Title: 2-Hydroxyhexadecanoic acid

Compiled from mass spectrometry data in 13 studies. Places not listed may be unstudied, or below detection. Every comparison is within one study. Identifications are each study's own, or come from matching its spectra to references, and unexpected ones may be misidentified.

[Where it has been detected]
feces (Homo sapiens) | 5 studies
blood serum (Homo sapiens) | 2 studies
mother bulb (Corydalis yanhusuo) | 1 study
son bulb (Corydalis yanhusuo) | 1 study
thyroid (Homo sapiens) | 1 study
liver (Mus musculus) | 1 study
kidney (Mus musculus) | 1 study
blood plasma (Mus musculus) | 1 study
cecal contents (Mus musculus) | 1 study
feces (microbial community with Homo sapiens) | 1 study

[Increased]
129S1 vs C57BL/6J — cecal contents of male 129S1 mice fed a high-fat diet vs cecal contents of male C57BL/6J mice fed a high-fat diet — 9.3-fold (n=6)
129S6 vs C57BL/6J — cecal contents of male 129S6 mice fed a high-fat diet vs cecal contents of male C57BL/6J mice fed a high-fat diet — 27-fold (n=6)
maturity period vs expansion period — mother bulbs of field-grown Corydalis yanhusuo — 5.8-fold (n=3)
maturity period vs expansion period — son bulbs of field-grown Corydalis yanhusuo — 6.5-fold (n=3)

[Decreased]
Crohn's disease vs non-IBD controls — human stool samples — 3-fold (n=56)
age 2 months vs birth — feces of infants and young children — 8.6-fold (n=40)
age 6 months vs birth — feces of infants and young children — 5.3-fold (n=40)

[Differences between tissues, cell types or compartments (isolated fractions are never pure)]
son bulb vs mother bulb, expansion period — Corydalis yanhusuo — 2.1-fold higher (n=3)
son bulb vs mother bulb, maturity period — Corydalis yanhusuo — 2.3-fold higher (n=3)